Title: Integrin alpha-6 (ITGA6) in Gallus gallus

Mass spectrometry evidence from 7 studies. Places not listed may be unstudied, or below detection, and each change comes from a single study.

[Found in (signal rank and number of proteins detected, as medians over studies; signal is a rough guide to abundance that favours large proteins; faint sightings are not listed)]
• bursa of Fabricius (Gallus gallus with Reticuloendotheliosis virus): rank 720 of 5600 (1 study)
• embryonic fibroblasts: rank 480 of 2300 (1 study)
• DF-1 cells (Gallus gallus with Infectious bursal disease virus): rank 1200 of 2900 (1 study)
• DF-1 cells: rank 1200 of 2800 (1 study)
• brain: rank 2300 of 6300 (1 study)
• midbrain: rank 3300 of 5800 (1 study)
• liver: rank 3700 of 5300 (1 study)

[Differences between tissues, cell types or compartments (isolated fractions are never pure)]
• Gallus gallus embryo cells | migrasomes (collagen) vs cell body | 1.8x higher (n=3)